## Saccharomyces cerevisiae HAC1, Transcriptional activator HAC1 [P41546]

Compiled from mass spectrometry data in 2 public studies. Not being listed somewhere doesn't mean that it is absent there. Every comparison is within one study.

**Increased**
chromatin fraction of alpha-factor G1-arrested Saccharomyces cerevisiae cells; Zeocin vs untreated, in wild-type cells: 2-fold (n=3)
Saccharomyces cerevisiae cells; 42 °C for 60 min vs 25 °C, Hsf1-depleted Msn2/4-deleted cells: quantified only in Mutant pellet 42C (n=3)
Saccharomyces cerevisiae cells; 37 °C for 60 min vs 25 °C, Hsf1-depleted Msn2/4-deleted cells: quantified only in Mutant pellet 37C (n=3)
Saccharomyces cerevisiae cells; Hsf1 depletion with Msn2/Msn4 deletion vs wild type, at 37 °C for 60 min: quantified only in Mutant pellet 37C (n=3)
Saccharomyces cerevisiae cells; Hsf1 depletion with Msn2/Msn4 deletion vs wild type, at 42 °C for 60 min: 11-fold (n=3)
Saccharomyces cerevisiae anchor-away strain cells; 42 °C for 30 min vs 25 °C, Hsf1-depleted Msn2/4-deleted cells: quantified only in Mutant 42C (n=3)